== Arabidopsis thaliana At5g08460 – GDSL esterase/lipase At5g08460 [Q9FNP2] ==

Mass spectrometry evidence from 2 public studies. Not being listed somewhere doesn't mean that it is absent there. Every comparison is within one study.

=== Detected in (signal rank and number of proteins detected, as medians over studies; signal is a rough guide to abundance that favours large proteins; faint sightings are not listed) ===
• seed [rank 1600 of 7800 (1 study)]

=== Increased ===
• Cvi-0 vs Col-0, imbibed seeds, monosomal fraction — seeds of Arabidopsis thaliana accession Cvi-0 vs seeds of Arabidopsis thaliana accession Col-0 — 8.5x (n=3)

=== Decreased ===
• imbibed (48 h) vs after-ripened seeds, monosomal fraction — seeds of Arabidopsis thaliana accession Col-0 — 12x (n=3)